# Caf1-180, Chromatin assembly factor 1, p180 subunit, Drosophila melanogaster

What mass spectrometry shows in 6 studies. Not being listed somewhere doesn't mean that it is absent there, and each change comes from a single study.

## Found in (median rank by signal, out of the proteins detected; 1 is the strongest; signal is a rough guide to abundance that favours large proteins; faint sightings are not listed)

* S2R+ cells; rank 1700 of 4200 (1 study)

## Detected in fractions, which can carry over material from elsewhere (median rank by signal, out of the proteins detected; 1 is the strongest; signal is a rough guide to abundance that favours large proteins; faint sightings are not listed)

* embryo, nucleus; rank 530 of 3600 (1 study)
* Kc167 cells, nucleus; rank 540 of 3600 (1 study)
* L2-4 cells, final pellet; rank 730 of 3300 (1 study)

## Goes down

* P. entomophila infection (16 h) vs uninfected, in dissected guts of adult female Drosophila melanogaster: 3.1-fold (n=5)

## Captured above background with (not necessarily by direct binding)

* poly(A:U) vs poly(U), in nucleic acid affinity pull-downs from lysates of Drosophila melanogaster S2 cells: 2.9-fold (n=3)